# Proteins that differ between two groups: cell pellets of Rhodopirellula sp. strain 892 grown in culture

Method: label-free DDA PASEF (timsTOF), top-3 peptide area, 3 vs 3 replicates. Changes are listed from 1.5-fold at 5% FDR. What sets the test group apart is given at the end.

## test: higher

| id | description | fold change |
| --- | --- | --- |
| NNIAPDME_02670 | hypothetical protein | 21-fold |
| NNIAPDME_05379 | hypothetical protein | 14-fold |
| NNIAPDME_02673 | hypothetical protein | 11-fold |
| NNIAPDME_02671 | hypothetical protein | 8.5-fold |
| NNIAPDME_06744 | ATP-dependent RNA helicase RhlE | 4.3-fold |

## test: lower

| gene or accession | protein name | fold change |
| --- | --- | --- |
| NNIAPDME_03888 | hypothetical protein | 650-fold |
| NNIAPDME_04818 | hypothetical protein | 260-fold |
| NNIAPDME_06627 | hypothetical protein | 52-fold |
| NNIAPDME_00342 | hypothetical protein | 45-fold |
| NNIAPDME_06484 | hypothetical protein | 40-fold |
| NNIAPDME_01348 | hypothetical protein | 25-fold |
| NNIAPDME_05609 | hypothetical protein | 18-fold |
| NNIAPDME_02277 | hypothetical protein | 18-fold |
| NNIAPDME_05119 | hypothetical protein | 17-fold |
| NNIAPDME_00630 | hypothetical protein | 16-fold |
| NNIAPDME_01189 | hypothetical protein | 15-fold |
| NNIAPDME_01196 | hypothetical protein | 13-fold |
| NNIAPDME_03948 | hypothetical protein | 12-fold |
| NNIAPDME_06328 | hypothetical protein | 12-fold |
| NNIAPDME_01408 | hypothetical protein | 11-fold |
| NNIAPDME_02684 | hypothetical protein | 10-fold |
| NNIAPDME_04296 | hypothetical protein | 8.5-fold |
| NNIAPDME_05055 | hypothetical protein | 7.4-fold |
| NNIAPDME_05272 | hypothetical protein | 5.9-fold |

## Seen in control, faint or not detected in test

| id | name | replicates detected |
| --- | --- | --- |
| NNIAPDME_01203 | hypothetical protein | 3/3 |
| NNIAPDME_00870 | hypothetical protein | 3/3 |
| NNIAPDME_02117 | hypothetical protein | 3/3 |
| NNIAPDME_01174 | Glutathione-independent formaldehyde dehydrogenase | 3/3 |

The comparison: laminarin vs mannose as carbon source. Rhodopirellula sp. strain 892, a planctomycete from the microbiome of the brown alga Fucus spiralis, was grown with laminarin or mannose as the sole carbon source. Laminarin is the beta-1,3-glucan storage polysaccharide of brown algae. Whole cell pellets were compared.

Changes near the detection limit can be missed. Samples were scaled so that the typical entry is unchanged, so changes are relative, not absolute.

Far more proteins are lower than higher on laminarin, and several of the decreases are unannotated proteins that are also low on fucoidans, so they likely reflect growth on mannose itself. No annotated glycoside hydrolase appears among the few increases, all of which are hypothetical proteins or an RNA helicase.